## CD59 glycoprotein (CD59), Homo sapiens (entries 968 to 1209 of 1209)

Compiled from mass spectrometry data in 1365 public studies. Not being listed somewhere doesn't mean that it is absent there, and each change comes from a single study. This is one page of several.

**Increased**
* primary B cells isolated from human peripheral blood and cultured | EBV infection (14 days) vs uninfected | 2.6× (n=3)
* primary B cells isolated from human peripheral blood and cultured | EBV infection (28 days) vs uninfected | 2.8× (n=3)
* large extracellular vesicles isolated from blood plasma of healthy adults | 7 days storage vs immediate processing, citrate tube | 4.7× (n=3)
* extracellular vesicles from conditioned medium of human bone marrow mesenchymal stromal cells vs extracellular vesicles prepared from unconditioned platelet lysate-supplemented culture medium | active MSC-EV preparations vs platelet lysate EV control | 3.6× (n=3)
* human cerebral organoids derived from stem cells | day 25 vs day 0 of differentiation | 1.5× (n=4)
* human cerebral organoids derived from stem cells | day 43 vs day 0 of differentiation | 1.4× (n=4)
* human cerebral organoids derived from stem cells | day 70 vs day 0 of differentiation | 1.8× (n=4)
* human cerebral organoids derived from stem cells | day 120 vs day 0 of differentiation | 1.9× (n=4)
* human CHLA-10 Ewing sarcoma cells with doxycycline-inducible EWSR1-FLI1 shRNA | doxycycline-induced EWSR1-FLI1 knockdown vs untreated | 2× (n=3)
* primary human intrahepatic cholangiocytes grown in culture | 3 µM Compound X (18 h) vs DMSO vehicle | 2.1× (n=3)
* primary chronic lymphocytic leukemia B cells from peripheral blood of patients, cultured ex vivo | 96 h after BCR stimulation vs before stimulation | 5.6× (n=6)
* primary human coronary artery endothelial cells cultured for 7 days | 1% O2 vs 20% O2 for 7 days | 1.7× (n=5)
* 10-week cortical organoids differentiated from human induced pluripotent stem cells vs human induced pluripotent stem cells (UCLiOO017-A-1 line) | cortical organoids (IDMA medium) vs undifferentiated iPSCs | 5.1× (n=3)
* 10-week cortical organoids differentiated from human induced pluripotent stem cells vs human induced pluripotent stem cells (UCLiOO017-A-1 line) | cortical organoids (BrainPhys medium) vs undifferentiated iPSCs | 2.6× (n=3)
* human CRL-1620 brain cancer cells | Plasmax vs DMEM culture medium | 1.5× (n=3)
* human cultured cell line | 17-AAG vs DMSO, in wild-type cells | 1.7× (n=3)
* human neural stem cells differentiated in culture for 14 days vs human neural stem cells in culture | 14 days of differentiation (PBS) vs undifferentiated | 2× (n=3)
* human neocortex-derived neuroepithelial stem cell cultures | 90 days of differentiation vs undifferentiated stem cells | 2× (n=3)
* human neocortex-derived neuroepithelial stem cell cultures | 120 days of differentiation vs undifferentiated stem cells | 2.2× (n=2)
* human EW-1 Ewing sarcoma cells with doxycycline-inducible EWSR1-FLI1 shRNA | doxycycline-induced EWSR1-FLI1 knockdown vs untreated | 2.4× (n=3)
* human EW-22 Ewing sarcoma cells with doxycycline-inducible EWSR1-FLI1 shRNA | doxycycline-induced EWSR1-FLI1 knockdown vs untreated | 1.6× (n=3)
* human EW-7 Ewing sarcoma cells with doxycycline-inducible EWSR1-FLI1 shRNA | doxycycline-induced EWSR1-FLI1 knockdown vs untreated | 1.8× (n=3)
* frontal cortex tissue homogenates from human donors | Alzheimer's disease (Braak 4-6) vs non-demented controls (Braak 0-3) | 1.6× (n=30)
* human GSC456 glioblastoma stem cells | YRDC knockdown vs control knockdown, both in high threonine medium | 2.6× (n=4)
* human HCC827 lung adenocarcinoma cells | gefitinib-resistant HCC827/GR vs parental HCC827 | 1.9× (n=3)
* human HEK293 cells | MRPS27 knockout vs wild type | 2.2× (n=4)
* human HEK293 cells | MRPS31 knockout vs wild type | 2.4× (n=4)
* human HEK293T cells | chronic heat stress 39 °C for 1 day vs 37 °C, wild type | 1.8× (n=3)
* human HEK293T cells | chronic heat stress 39 °C for 4 days vs 37 °C, wild type | 2× (n=3)
* human HEK293T cells | chronic heat stress 39 °C for 4 days vs 37 °C, Hsp90α knockout | 1.8× (n=3)
* human HEK293T cells | chronic heat stress 39 °C for 4 days vs 37 °C, Hsp90β knockout | 1.5× (n=3)
* human HEK293T cells | cysteine-free medium vs complete medium (24 h) | 2.4× (n=4)
* human HEK293T cells | MG132 vs DMSO in cysteine-free medium | 1.7× (n=4)
* human HEK293T cells | MLN4924 vs DMSO in cysteine-free medium | 1.9× (n=4)
* differentiated human HepaRG hepatocyte-like cells | middle-dose deoxynivalenol vs DMSO vehicle | 1.8× (n=4)
* differentiated human HepaRG hepatocyte-like cells | high-dose deoxynivalenol vs DMSO vehicle | 2.6× (n=4)
* human HepG2 cells | simvastatin (25 µM, 48 h) vs vehicle control | 2× (n=3, technical repeats)
* induced hepatocytes differentiated from human iPSCs in culture vs human induced pluripotent stem cells | induced hepatocytes vs iPSCs, both control | 3.5× (n=5)
* human iPSC-derived NGN2-induced glutamatergic neurons | differentiation time point 10 vs time point 1 | 3× (n=2)
* human iPSC-derived NGN2-induced glial-free excitatory neurons (igNeurons) differentiated from iPSCs | 9 days of differentiation vs undifferentiated iPSCs | 3.6× (n=3)
* human iPSC-derived NGN2-induced glial-free excitatory neurons (igNeurons) differentiated from iPSCs | day 40 neurons vs undifferentiated iPSCs | 7.9× (n=3)
* human iPSC-derived cells carrying doxycycline-inducible NGN2, cultured feeder-free | day 7 of neuronal induction vs undifferentiated iPSCs | 1.5× (n=3)
* human iPSC-derived cells carrying doxycycline-inducible NGN2, cultured feeder-free | day 14 of neuronal induction vs undifferentiated iPSCs | 2.9× (n=3)
* human iPSC-derived cardiomyocytes | day 60 vs day 5 of maturation, wild type | quantified only in WT day 60 flat (n=3)
* human iPSC-derived endothelial cells vs human induced pluripotent stem cells | iPSC-derived endothelial cells (day 21) vs undifferentiated iPSCs | 4× (n=3)
* human induced pluripotent stem cells differentiated into keratinocytes in culture | day 17 of differentiation vs day 0 | 4.5× (n=5)
* human KOLF2.1J iPSCs differentiated into neurons in culture | day 7 of neuronal differentiation vs undifferentiated iPSCs | 1.7× (n=5)
* human KOLF2.1J iPSCs differentiated into neurons in culture | day 10 of neuronal differentiation vs undifferentiated iPSCs | 1.8× (n=5)
* human KOLF2.1J iPSCs differentiated into neurons in culture | day 14 of neuronal differentiation vs undifferentiated iPSCs | 2.3× (n=5)
* human KOLF2.1J iPSCs differentiated into neurons in culture | day 21 of neuronal differentiation vs undifferentiated iPSCs | 2.8× (n=5)
* human KOLF2.1J iPSCs differentiated into neurons in culture | day 28 of neuronal differentiation vs undifferentiated iPSCs | 2.3× (n=5)
* human NGN3-inducible iPSC-derived neurons (NGN3m line) differentiated in culture | day 3 vs day 0 of doxycycline-induced NGN3 differentiation | 4.1× (n=3)
* human NGN3-inducible iPSC-derived neurons (NGN3m line) differentiated in culture | day 5 vs day 0 of doxycycline-induced NGN3 differentiation | 3.7× (n=3)
* human Ff-I01 iPSCs differentiated into hepatocyte-like cells in 2D culture | day 7 of differentiation vs day 0 iPSCs | 2.5× (n=3)
* human Ff-I01 iPSCs differentiated into hepatocyte-like cells in 2D culture | day 9 of differentiation vs day 0 iPSCs | 2.6× (n=3)
* human Ff-I01 iPSCs differentiated into hepatocyte-like cells in 2D culture | day 11 of differentiation vs day 0 iPSCs | 2.3× (n=3)
* human Ff-I01 iPSCs differentiated into hepatocyte-like cells in 2D culture | day 13 of differentiation vs day 0 iPSCs | 2.6× (n=3); this study has 2 more such comparisons
* human JMSU1 bladder cancer cells | erdafitinib-resistant vs parental | 2.3× (n=3)
* human K029A melanoma cells | chronic BRAF-inhibitor resistant vs parental, both DMSO-treated | 2.8× (n=3)
* lysosomes isolated by Lyso-IP from human K562 CRISPRi cells (total lysosomal extract) | ATP6V1E1 knockdown vs non-targeting control | 1.7× (n=3)
* human KGN granulosa tumor cells | 50 µM forskolin (24 h) vs ethanol solvent control | 1.8× (n=3)
* adjacent non-tumour kidney tissue from patients with chromophobe renal cell carcinoma | chromophobe renal cell carcinoma tumour vs adjacent healthy kidney tissue | 2× (n=10)
* immune cell-depleted cell pellets (tumor, hepatocyte and stromal cells) from liver tissue of patients with hepatocellular carcinoma | hepatocellular carcinoma tumor vs adjacent non-tumorous liver | 1.5× (n=29)
* RIPA-soluble protein fraction of human liver tissue | severe alcohol-related hepatitis vs healthy liver | 3.7× (n=11)
* RIPA-soluble protein fraction of human liver tissue | alcohol-related cirrhosis vs healthy liver | 2.4× (n=11)
* human LUHMES cells differentiated towards neurons in culture | day 15 of differentiation vs day 0, wild type | 4.5× (n=3)
* human MCF-7 breast cancer cells | FGF2 (24 h) vs control | 2.7× (n=3)
* human MCF-7 breast cancer cells | FGF4 (24 h) vs control | 2.2× (n=3)
* mitochondria isolated from human MCF-7 cells | ruxolitinib vs untreated, both in hypoxia (1% O2) | 1.6×
* human MDA-MB-231 breast cancer cells | palbociclib (7 days) vs DMSO, in serum-containing medium | 2.3× (n=2)
* human MDA-MB-231 breast cancer cells | palbociclib (7 days) vs DMSO, serum-free medium for the last 24 h | 2.1× (n=3)
* serum-free culture medium of human MDA-MB-231 breast cancer cells | palbociclib (7 days) vs DMSO | 1.5× (n=3)
* WHO grade I meningioma tumour tissue from patients | formalin-fixed paraffin-embedded vs fresh frozen preservation | 3.2× (n=8)
* human MHH-ES-1 Ewing sarcoma cells with doxycycline-inducible EWSR1-FLI1 shRNA | doxycycline-induced EWSR1-FLI1 knockdown vs untreated | 3.7× (n=3)
* human MO3.13 oligodendroglial cell line | PMA (96 h) vs untreated | 1.6× (n=3)
* human MO3.13 oligodendroglial cell line | PMA vs untreated | 2.2× (n=3)
* human iPSC-derived patterned motor neurons | differentiation time point 10 vs time point 1 | 3× (n=2)
* 3D neural stem cell spheroids derived from human SBAD2 iPSCs by neural induction vs human SBAD2 induced pluripotent stem cells | day 21 neural stem cells vs day 0 iPSCs | 1.9× (n=5)
* human OCI-Ly18 diffuse large B cell lymphoma cells | EZH2 inhibitor vs DMSO | 1.7× (n=4)
* human PC3 prostate cancer cells vs human RWPE-1 benign prostate epithelial cells | PC3 prostate cancer cells vs benign RWPE-1 cells, both in MEM | 2.1× (n=3)
* human POE Ewing sarcoma cells with doxycycline-inducible EWSR1-FLI1 shRNA | doxycycline-induced EWSR1-FLI1 knockdown vs untreated | 1.6× (n=3)
* human RD-ES Ewing sarcoma cells with doxycycline-inducible EWSR1-FLI1 shRNA | doxycycline-induced EWSR1-FLI1 knockdown vs untreated | 3.1× (n=3)
* erythrocyte membrane vesicles extruded from ghosts of human donor erythrocytes | blood frozen at -80 °C for 21 days vs fresh, extruded vesicles | 2.5× (n=3)
* human ReNcell neural stem cells differentiated into neurons | day 8 vs day 0 of neuronal induction, 3D culture | 1.6× (n=2)
* in vitro differentiated human SGBS adipocytes | 10 µM TBBPA vs DMSO (8 days) | 2.5× (n=4)
* human SH-SY5Y neuroblastoma cells | differentiated vs undifferentiated, wild type | 1.7× (n=3)
* human SH-SY5Y neuroblastoma cells | FT671 vs DMSO, undifferentiated | 2.3× (n=3)
* human SH-SY5Y neuroblastoma cells | retinoic acid in 10% FBS for 6 days vs undifferentiated | 1.9× (n=3)
* human SH-SY5Y neuroblastoma cells | retinoic acid then retinoic acid plus TPA in 10% FBS for 6 days vs undifferentiated | 2.3× (n=3)
* human SH-SY5Y neuroblastoma cells | retinoic acid in 3% FBS for 6 days vs undifferentiated | 1.5× (n=3)
* human SH-SY5Y neuroblastoma cells | retinoic acid then retinoic acid plus TPA in 3% FBS for 6 days vs undifferentiated | 1.7× (n=3)
* human SK-ES-1 Ewing sarcoma cells with doxycycline-inducible EWSR1-FLI1 shRNA | doxycycline-induced EWSR1-FLI1 knockdown vs untreated | 1.5× (n=3)
* human SK-HEP-1 hepatocellular carcinoma cells | 3D culture vs 2D culture | 1.5× (n=4)
* sputum of adults and adolescents | primary ciliary dyskinesia vs cystic fibrosis before therapy | 1.9× (n=29)
* human SUM159 breast cancer cells | MZ1-resistant vs parental | 1.9× (n=4)
* PMA-differentiated human THP-1 macrophages vs human THP-1 cells | PMA-differentiated M0 macrophages vs undifferentiated THP-1 monocytes | 2.8× (n=3)
* human naive pluripotent stem cells differentiated in 2D culture toward trophectoderm | 2% DMSO vs N2B27 medium without DMSO | 1.9×
* primary human umbilical vein endothelial cells (HUVEC) | 1 mM glyoxal (48 h) vs untreated | 1.5× (n=4)
* tissue-engineered human veins | reconditioning with whole blood vs decellularized | 3.2× (n=15)
* human WERI-RB1 retinoblastoma cells | etoposide-resistant WERI-ETOR vs parental WERI-RB1 | 1.5× (n=5)

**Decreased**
* human 22Rv1 prostate cancer cells vs human RWPE-1 benign prostate epithelial cells | 22Rv1 prostate cancer cells vs benign RWPE-1 cells, both in MEM | 9.1× (n=3)
* concentrated conditioned medium of human bone marrow-derived multipotent stromal cells cultured in serum-free medium | IFN-gamma vs untreated | 1.6× (n=4)
* concentrated conditioned medium of human bone marrow-derived multipotent stromal cells cultured in serum-free medium | CHIR99021 plus IFN-gamma vs untreated | 1.5× (n=4)
* surgically resected breast tissue from patients with triple-negative breast cancer | triple-negative breast tumor vs matched adjacent non-tumor tissue | 2.2× (n=9)
* human BT-549 breast cancer cells vs human MCF-10A breast epithelial cells | BT-549 triple-negative breast cancer cells vs non-tumorigenic MCF-10A cells | 1.9× (n=9)
* human Calu-3 cells | SARS-CoV-2 infection (24 h) vs mock | 1.6× (n=3)
* engineered cardiac microtissues from human embryonic stem cell-derived cardiomyocytes and fibroblasts | hESC-macrophage engraftment vs no macrophages, day 14 | 1.6× (n=9)
* human carotid artery tissue | complicated lesion vs atheromatous plaque | quantified only in Atheroma (n=5)
* cell surface-enriched proteins from primary human CD14+ monocytes cultured overnight | IFNα2a vs untreated | 1.7× (n=5)
* brain microvessels isolated from post-mortem human cortex | development group (neonates and infants) vs children and adults | 1.7× (n=10)
* cerebrospinal fluid from human donors | 1% blood spike-in vs no blood | 5.4× (n=4)
* cerebrospinal fluid from human patients | subarachnoid hemorrhage vs control | 2.3× (n=4)
* conditioned basal media from primary human coronary artery smooth muscle cells | L37AY40A mutant anastellin (30 µM, 24 h) vs untreated | 1.8× (n=3)
* human dermal fibroblasts | DTT vs untreated | 2.1× (n=3)
* human dermal fibroblasts | DTT vs no DTT, both with PDGF | 2× (n=3)
* normal human epidermal keratinocytes cultured from neonatal foreskin | Q-VD-OPh vs DMSO vehicle | 1.6× (n=3)
* esophageal biopsies from people | active eosinophilic esophagitis vs controls without active disease | 1.7× (n=15)
* human foreskin fibroblast line hFF | SBDS siRNA vs AllStars control siRNA, 2 days | 1.3× (n=3)
* culture medium of human HaCaT keratinocytes | V8 protease (24 h) vs vehicle control | 2.1× (n=5)
* human HCT116 colorectal cancer cells | BRG1 knockout after 8 months vs early time point | 2× (n=2)
* human Hep3B hepatoma cells with endogenous PNPLA3 (HiBiT-tagged) | PNPLA3-I148M vs wild-type PNPLA3 | 1.4× (n=8)
* culture medium of differentiated human HepaRG cells | 10 µM tebufenpyrad (24 h) vs DMSO solvent control | 2× (n=3)
* human HT-1080 cells | PSTK knockout vs wild type | 4.4× (n=5)
* human HT-1080 cells | PSTK knockout vs wild type, both treated with BSO | 2.3× (n=5)
* human induced pluripotent stem cells 201B7 vs human dermal fibroblasts HDF1388 in culture | iPSC 201B7 vs parental dermal fibroblasts | 13× (n=3)
* human jejunal enteroids derived from adult stem cells | apical-out suspension culture vs Matrigel culture, both in differentiation medium for 6 days | 4.5× (n=4)
* human KM-12 colorectal cancer cells | 100 nM CG-428 (2 h) vs DMSO | 2.9× (n=3)
* human KM-12 colorectal cancer cells | 100 nM JWJ-378 (6 h) vs DMSO | 4.9× (n=3)
* immortalized human KM155C25 skeletal muscle satellite cells | differentiation day 2 (48 h) vs proliferating myoblasts (day -1) | 1.3× (n=3)
* immortalized human KM155C25 skeletal muscle satellite cells | differentiation day 3 (72 h) vs proliferating myoblasts (day -1) | 2.6× (n=3)
* immortalized human KM155C25 skeletal muscle satellite cells | differentiation day 4 (96 h) vs proliferating myoblasts (day -1) | 2.9× (n=3)
* human LNCaP prostate cancer cells vs human RWPE-1 benign prostate epithelial cells | LNCaP prostate cancer cells vs benign RWPE-1 cells, both in MEM | 4.5× (n=3)
* surgically resected lung tissue from lung adenocarcinoma patients | lung adenocarcinoma vs matched adjacent normal lung | 2× (n=22)
* lung tissue of non-small cell lung cancer patients | lung tumor vs normal tumor-adjacent tissue | 2.8× (n=25)
* human LX2 hepatic stellate cells | A-83-01 vs no inhibitor, both with TGFb | 1.6× (n=3)
* IL-2 expanded human MAIT cells isolated from blood and cultured | stimulation (anti-CD3/CD28, IL-12, IL-18, 18 h) vs IL-2 only | 1.8× (n=4)
* human MCF7 breast cancer cells | long-term estrogen-deprived (LTED) vs parental, both serum-starved and unstimulated | 1.7× (n=3)
* human MCF7 breast cancer cells | long-term estrogen-deprived (LTED) cells in their own estrogen-free medium vs parental cells in normal medium | 1.8× (n=3)
* human MCF7 breast cancer cells | long-term estrogen deprivation vs parental regular medium | 1.8× (n=3)
* human MDA-MB-231BR breast cancer cells | Plasmax vs DMEM culture medium | quantified only in DMEM (n=3)
* human MM1.S multiple myeloma cells | dexamethasone plus spironolactone 10 µM vs solvent control | 1.7× (n=4)
* human MM1.S multiple myeloma cells | dexamethasone plus spironolactone 10 µM vs dexamethasone alone | 1.5× (n=4)
* in vitro polarized macrophages derived from blood monocytes of healthy donors | M1 polarization (LPS + IFN-gamma) vs M2 polarization (IL-4 + IL-13) | 2× (n=3)
* human MRC-5 lung fibroblast cells | baicalein vs control, both stimulated with TGF-β1 | 1.8× (n=3)
* monocyte-derived myeloid cells from healthy human blood donors | CAF-induced MDSC vs immature dendritic cells | 1.9× (n=3)
* primary human myotubes differentiated in culture from skeletal muscle myoblasts in serum-free medium | IGF1 supplementation vs none, day 3 of differentiation | 1.9× (n=4)
* primary human myotubes differentiated in culture from skeletal muscle myoblasts in serum-free medium | IGF1 supplementation vs none, day 5 of differentiation | 2.1× (n=4)
* primary human myotubes differentiated in culture from skeletal muscle myoblasts in serum-free medium | IGF1 supplementation vs none, day 7 of differentiation | 1.7× (n=4)
* primary human myotubes differentiated in culture from skeletal muscle myoblasts in serum-free medium | IGF1 supplementation vs none, day 8 of differentiation | 1.6× (n=4); this study has 3 more such comparisons
* human high-grade serous ovarian cancer cells | BCL2 inhibitor (72 h) vs DMSO | 1.6× (n=3)
* human PC-3 prostate cancer cells | long-term zinc treatment vs untreated | quantified only in PC-3 control (n=3)
* single human PC3 prostate cancer cells | cisplatin-induced drug-resistant cells vs parental | 1.7× (n=72)
* human induced pluripotent stem cell-derived retinal pigment epithelium monolayers | 12 h after enzymatic dissociation vs undissociated monolayer | 1.3× (n=3)
* human RPE1 cells arrested in G1 with palbociclib | palbociclib alone (enlarged) vs palbociclib plus Torin1 for 6 days | 1.4× (n=3)
* human RWPE-1 benign prostate epithelial cells | KSFM vs MEM culture medium in RWPE-1 cells | 1.5× (n=3)
* in vitro differentiated human SGBS adipocytes | rosiglitazone vs DMSO (4 days) | 2.5× (n=4)
* in vitro differentiated human SGBS adipocytes | 10 µM TBBPS vs DMSO (4 days) | 3.9× (n=4)
* in vitro differentiated human SGBS adipocytes | 10 µM TCBPS vs DMSO (4 days) | 2.2× (n=4)
* in vitro differentiated human SGBS adipocytes | rosiglitazone vs DMSO (8 days) | 1.8× (n=3)
* in vitro differentiated human SGBS adipocytes | 10 µM TCBPS vs DMSO (8 days) | 1.6× (n=4)
* human SK-N-BE2 neuroblastoma cells | VZV infection (22 h) vs uninfected | 1.6× (n=4)
* human SK-N-BE2 neuroblastoma cells expressing Cas9 | MPP8 knockout vs non-targeting control | 3× (n=3)
* human U251 glioblastoma cells under continuous temozolomide treatment | temozolomide for 6 days vs untreated | 7.8× (n=5)
* human U251 glioblastoma cells under continuous temozolomide treatment | temozolomide for 10 days vs untreated | 1.9× (n=5)

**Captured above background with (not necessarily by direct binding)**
* surface-biotinylated proteins from immortalized human astrocyte cell line | biotin-labelled surface pull-down vs no-biotin control | quantified only in Astro biotin (n=3)
* streptavidin pull-downs of surface proximity-biotinylated proteins from human BLM melanoma cells | anti-PD-L1 proximity biotinylation pull-down vs IgG1 isotype control | 5.8× (n=3)
* extracellular vesicles from primary human dermal fibroblasts cultured in serum-free medium vs conditioned medium of primary human dermal fibroblasts cultured in serum-free medium | extracellular vesicles vs conditioned medium | 11× (n=3)
* GFP-nanobody pull-downs from human endothelial cells expressing mEGFP-tagged proteins | mEGFP-STXBP5 VAMP-like domain pull-down vs mEGFP alone | 6.6× (n=3)
* anti-V5 nanobody pull-downs from Toxoplasma gondii ME49-infected human foreskin fibroblasts | V5-MOSPD2 pull-down vs untagged control pull-down | quantified only in V5-MOSPD2 bait (n=2)
* Sec61b pull-downs from human HEK293 cells | wild-type Sec61b pull-down vs control pull-down | quantified only in Sec61b WT (n=2)
* Sec61b pull-downs from human HEK293 cells | wild-type Sec61b pull-down with ER stress-inducing drug vs control pull-down | quantified only in Sec61b WT + drug (n=2)
* GlcNAz click-chemistry pull-downs from human HEK293T cells | GlcNAz labeling vs no GlcNAz | 8.9× (n=3)
* cell surface of human 293T cells | biotinylated glycoproteins vs non-biotinylated background, parental cells | 88× (n=4)
* anti-AAK1 immunoprecipitates from human hTERT RPE1 cells | anti-AAK1 IP from wild-type vs AAK1 knockout cells | 4.4× (n=4)
* StcE E447D mucin pull-downs from human K562 leukemia cell lysate vs human K562 leukemia cell lysate | StcE E447D pull-down vs unenriched lysate | 190× (n=3)
* streptavidin pull-downs of cell-surface proximity-labelled human MEL562 melanoma cells | TLR7 probe vs IgG control | quantified only in TLR7 probe (n=3)
* anti-IgG, anti-CXXC1 and anti-SETD1 immunoprecipitations from human multiple myeloma cells | CXXC1 pull-down vs IgG control | 3× (n=4)
* surface-biotinylated proteins from human NCH82 glioblastoma cells | biotin-labelled surface pull-down vs no-biotin control | quantified only in NCH82 biotin (n=3)
* streptavidin pull-downs of newly synthesized extracellular matrix proteins from human NCI-H358 lung carcinoma cells grown in decellularized rat lung scaffolds | Ac4GalNAz-labelled pull-down vs vehicle (DMSO) pull-down | quantified only in scaffold Ac4GalNAz (n=3)
* streptavidin pull-downs of newly synthesized extracellular matrix proteins from human NCI-H358 lung carcinoma cell tumoroids | Ac4GalNAz-labelled pull-down vs vehicle (DMSO) pull-down | quantified only in tumoroid Ac4GalNAz (n=4)
* StcE E447D mucin pull-downs from human OVCAR-3 ovarian cancer cell lysate vs human OVCAR-3 ovarian cancer cell lysate | StcE E447D pull-down vs unenriched lysate | 61× (n=3)
* streptavidin pull-downs from patient-derived glioblastoma culture U3017MG | surface-biotinylated capture vs control capture, hypoxia | 18× (n=3)
* streptavidin pull-downs from patient-derived glioblastoma culture U3017MG | endocytosed biotinylated capture vs control capture, hypoxia | 5.2× (n=3)
* streptavidin pull-downs of biotinylated proteins from human RPE1 cells stably expressing mCherry-p62 | miniTurbo-mCherry-p62 proximity labelling vs mCherry-p62 without miniTurbo | 2.9× (n=4)
* StcE E447D mucin pull-downs from human SK-BR-3 breast cancer cell lysate vs human SK-BR-3 breast cancer cell lysate | StcE E447D pull-down vs unenriched lysate | 58× (n=3)
* NeutrAvidin pull-downs from polarized human T84 cell monolayers on transwell inserts | basolateral biotinylated pull-down vs non-biotinylated background | 8.7× (n=4)
* streptavidin pull-downs from human U87MG glioma cells | surface-biotinylated capture vs control capture, normoxia | quantified only in Surface normoxia (n=3)
* streptavidin pull-downs from human U87MG glioma cells | endocytosed biotinylated capture vs control capture, normoxia | quantified only in Endocytosed normoxia (n=3)

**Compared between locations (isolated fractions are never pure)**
* Homo sapiens | embryonal carcinoma cells vs foreskin fibroblasts | 12× lower (n=3)
* Homo sapiens extracellular vesicles | adipocyte-fraction EVs vs stromal vascular fraction EVs | 2.2× lower (n=11)
* Homo sapiens | primary adipocytes vs stromal vascular fraction | 2.6× lower (n=7)
* guanidine-HCl extracts of thoracic aortic aneurysm tissue from patients | heparin cation exchange peak vs protein extract | 11× lower (n=4)
* Homo sapiens | blood outgrowth endothelial cells vs umbilical vein endothelial cells, both untreated | 1.6× higher (n=3)
* extracellular vesicles isolated by density gradient from postmortem brain tissue of individuals with Alzheimer's disease | density fraction 4 (endo-lysosomal-enriched EVs) vs fraction 1 (plasma membrane-enriched EVs) | 3.7× lower (n=8)
* extracellular vesicles isolated by density gradient from postmortem brain tissue of individuals with Alzheimer's disease | density fraction 7 (mitochondria-enriched EVs) vs fraction 4 (endo-lysosomal-enriched EVs) | 1.6× lower (n=8)
* extracellular vesicles isolated by density gradient from postmortem brain tissue of individuals with Alzheimer's disease | density fraction 8 vs fraction 1 | 6.3× lower (n=5)
* Homo sapiens culture medium | CAF secretome vs colorectal cancer cell secretome | 1.8× higher (n=9)
* Homo sapiens cardiac progenitor cells extracellular vesicles | P1 subpopulation vs unfractionated bulk sEVs | 2.4× higher (n=4)
* Homo sapiens cardiac progenitor cells extracellular vesicles | P3 subpopulation vs unfractionated bulk sEVs | 3.7× lower (n=4)
* small extracellular vesicles from human cardiac progenitor cell cultures, SEC-separated | P1 vs P2 subpopulation | 4.1× higher (n=4)
* small extracellular vesicles from human cardiac progenitor cell cultures, SEC-separated | P3 vs P2 subpopulation | 2.5× lower (n=4)
* Homo sapiens CD4+ T cells | membrane/organelle fraction vs cytosol, resting cells | 2.3× higher (n=3)
* Homo sapiens cerebrospinal fluid | extracellular vesicles vs input CSF | 2.1× lower (n=2, technical repeats)
* Homo sapiens | cultured fibroblasts vs cultured keratinocytes | 2.5× higher (n=5)
* conditioned medium of human DiFi colorectal cancer cells | exomeres vs extracellular vesicle pellet, 2D culture | quantified only in EV pellet 2D (n=3)
* conditioned medium of human DiFi colorectal cancer cells | supermeres vs extracellular vesicle pellet, 2D culture | quantified only in EV pellet 2D (n=3)
* conditioned medium of human DiFi colorectal cancer cells grown in a 3D hollow-fiber bioreactor | non-vesicular fraction vs small EVs | 7× lower (n=4)
* Homo sapiens | embryonic stem cells vs foreskin fibroblasts | 120× lower (n=3)
* laser-capture microdissected formalin-fixed lung tissue from humans | epithelium overlying fibroblastic foci vs IPF alveoli | 2.1× lower (n=11)
* Homo sapiens | fibroblasts vs embryonic stem cells | 12× higher (n=3)
* Homo sapiens | fibroblasts vs iPSCs | 11× higher (n=3)
* Homo sapiens | foreskin fibroblasts vs H9 embryonic stem cells | 5.3× higher (n=3)
* Homo sapiens | foreskin fibroblasts vs HS980 embryonic stem cells | 4.3× higher (n=3)
* Homo sapiens foreskin fibroblasts | nuclear vs cytoplasmic fraction, mock-infected | 25× higher (n=3)
* Homo sapiens HBMEC/ciB cells | plasma membrane vs crude membrane in HBMEC/ciB cells | 1.9× higher (n=3)
* Homo sapiens plasma membrane | HBMEC/ciB vs hCMEC/D3 plasma membrane | 3× higher (n=3)
* Homo sapiens hCMEC/D3 cells | plasma membrane vs crude membrane in hCMEC/D3 cells | 1.8× higher (n=3)
* Homo sapiens | immortalized HCMEC/D3 cells vs primary HBMVEC | 2.4× lower (n=3)
* Homo sapiens | hepatic stellate cells vs hepatocytes | 34× higher (n=3)
* Homo sapiens | HepG2 cells vs PH5CH hepatocytes | 3.2× lower (n=3)
* Homo sapiens | HLE cells vs PH5CH hepatocytes | 3.1× higher (n=3)
* Homo sapiens | HT-29 cells vs iPSCs | 5.5× higher (n=3)
* Homo sapiens | HUVECs vs iPSCs | 23× higher (n=3)
* extracellular vesicles from conditioned medium of human Jurkat cells | 100,000 g pellet vs 10,000 g pellet | 2.2× higher (n=3)
* Homo sapiens | KURAMOCHI vs OVSAHO cells | 2.2× higher (n=6)
* Homo sapiens | KURAMOCHI vs CAOV3 cells | 4.1× higher (n=6)
* Homo sapiens | liver sinusoidal endothelial cells vs hepatocytes | 21× higher (n=3)
* Homo sapiens | low-density vs normal-density neutrophils, both from G-CSF-treated donors | 2.3× lower (n=6)
* Homo sapiens extracellular vesicles | MDA-MB-231 exosomes vs MCF7 exosomes | 2.1× higher (n=4)
* extracellular vesicles from human MDA-MB-231 breast cancer cells | MoVes vs small EVs | 1.7× higher (n=3)
* serum-free conditioned medium of human MRC5 lung fibroblasts | extracellular vesicle fraction vs soluble factor fraction | 8.9× higher (n=5)
* human neural stem cells | nucleus vs whole cell input | 1.7× higher (n=4)
* human neural stem cells | nucleus vs cytosol | 1.6× higher (n=4)
* Homo sapiens prefrontal cortex | large EVs vs small EVs, both from non-demented controls | 2.1× higher (n=3, technical repeats)
* Homo sapiens | regulatory T cells vs conventional CD4+ T cells | 2.1× higher (n=3)
* Homo sapiens cell surface | RS4;11 B-ALL cells vs EBV B lymphoblastoid cells | 2.2× lower (n=3)
* human SW480 colorectal cancer cells | small extracellular vesicles vs cell lysate | 13× higher (n=3)
* human SW480 colorectal cancer cells | large extracellular vesicles vs cell lysate | 13× higher (n=3)
* human SW480 colorectal cancer cells | small membrane-bound remnants vs cell lysate | 7.6× higher (n=3)
* Homo sapiens | type 2 vs type 1 fibres, before training | 1.6× higher (n=4)
* Homo sapiens | whole adipose tissue vs stromal vascular fraction | 1.9× lower (n=7)

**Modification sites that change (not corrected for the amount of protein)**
* K63 acetylation (P13987): human HAP1 cells | HDAC3 knockout with catalytically inactive HDAC3 vs wild type | 1.6× lower (n=3)